# ATP-dependent Clp protease proteolytic subunit (CLPP), Canis lupus [E2QUV8]

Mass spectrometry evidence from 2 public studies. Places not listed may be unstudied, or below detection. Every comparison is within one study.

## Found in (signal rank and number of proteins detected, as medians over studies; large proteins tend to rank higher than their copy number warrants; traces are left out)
- endothelial colony-forming cells: rank 4100 of 7200 (1 study)

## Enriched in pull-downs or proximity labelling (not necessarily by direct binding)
- anti-GFP pull-downs from MDCK-C7 cells expressing tagged human claudins or GFP | claudin 14 pull-down vs GFP alone | 2.2-fold (n=4)
- anti-GFP pull-downs from MDCK-C7 cells expressing tagged human claudins or GFP | claudin 9 pull-down vs GFP alone | 2-fold (n=4)